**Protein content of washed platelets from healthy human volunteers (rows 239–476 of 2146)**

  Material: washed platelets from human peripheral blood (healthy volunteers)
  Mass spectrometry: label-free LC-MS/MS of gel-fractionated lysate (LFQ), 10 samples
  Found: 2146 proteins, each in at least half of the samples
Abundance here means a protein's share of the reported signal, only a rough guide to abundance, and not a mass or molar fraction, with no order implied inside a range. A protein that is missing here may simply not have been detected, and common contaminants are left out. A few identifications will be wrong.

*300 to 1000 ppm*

  ACLY
  ACO2
  ACTR1A
  AK1
  ALAD
  AP1B1
  AP1M1
  APRT
  ARHGAP45
  ARL6IP5
  ARRB1
  ATP5F1C
  ATP5PO
  ATP6V1A
  BTK
  CAND1
  CAPNS1
  CCT2
  CCT4
  CCT5
  CCT7
  CD47
  CDC42
  COPA
  COX4I1
  CRKL
  CSK
  DPYSL2
  DSTN
  DUSP3
  DYNLL1
  EHD1
  ENDOD1
  F11R
  FASN
  FHOD1
  FLII
  GMFG
  GNA13
  GNAQ
  GSR
  HADHA
  HLA-B
  IGKC
  KIF2A
  KPNB1
  LYN
  MANF
  MAOB
  ME2
  MPIG6B
  MYL1
  MYL9
  NAPA
  NID1
  NNT
  NPEPPS
  PCBP1
  PCMT1
  PDCD6IP
  PDIA4
  PDLIM7
  PEBP1
  PHB1
  PHB2
  PIP4K2A
  PPP2R1A
  PRDX3
  PRDX5
  PRKACB
  PRKAR1A
  PRKCB
  PROS1
  PSMA1
  PSMA7
  PSTPIP2
  RAB32
  RAB5C
  RALB
  RASGRP2
  RDH11
  RPN1
  SEPTIN2
  SERPINB9
  SLC25A3
  SND1
  SOD1
  STIP1
  STX11
  SYK
  TCP1
  TF
  TMED10
  TMOD3
  TREML1
  TST
  TYMP
  UBA7
  UBASH3B
  UGGT1
  UGP2
  VAPA
  VDAC1

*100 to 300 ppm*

  ABHD16A
  ACADVL
  ADAM10
  ADH5
  AK2
  AKR7A2
  ALDOC
  ANO6
  ANXA11
  ANXA3
  ANXA5
  ANXA7
  AP1G1
  AP2A1
  APP
  ARCN1
  ARHGAP18
  ARL8B
  ATIC
  ATP5MG
  ATP5PB
  BCAP31
  BLVRA
  BLVRB
  C3
  CASP3
  CBR1
  CCT6A
  CD84
  CKAP5
  CMPK1
  CMTM5
  CNDP2
  COPB2
  CORO1B
  COX6C
  CSE1L
  CTSA
  CYB5R1
  DAAM1
  DARS1
  DBN1
  DBNL
  DDB1
  DDOST
  DECR1
  DLD
  DNM2
  DYNC1H1
  ECH1
  EIF5A
  ENO2
  ERP44
  ESD
  ETFB
  FKBP1A
  FYB1
  GLUD1
  GNAZ
  GOT2
  GP6
  GSPT1
  GSTK1
  H4C1
  HADH
  HADHB
  HSD17B10
  HSPA9
  HSPB1
  HSPE1
  IDH1
  LAP3
  LASP1
  LCP2
  LY6G6F
  MAPK1
  MAPK14
  MCU
  MIF
  MLEC
  MOB4
  MPP1
  MPST
  MT-CO2
  NBEAL2
  NCKAP1
  NIPSNAP3A
  OLA1
  PA2G4
  PACSIN2
  PCYOX1L
  PDCD10
  PFKL
  PGLS
  PGM2
  PGRMC1
  PLP2
  PPM1A
  PRDX4
  PSMA5
  PSMA6
  PSMB1
  PSMD11
  RAP2B
  RGS10
  RPN2
  S100A6
  SEPTIN11
  SEPTIN5
  SERPINA1
  SERPINE1
  SH3BGRL
  SH3BGRL2
  SKAP2
  STAT5B
  STIM1
  STK24
  SULT1A3
  TIMP1
  TJP2
  TOM1L2
  TPP1
  TUBA8
  TUFM
  TXN
  TXNL1
  UBE2L3
  UBE2N
  UBE2O
  UQCRC1
  UQCRC2
  UROD
  WBP2
  WDR44
  YARS1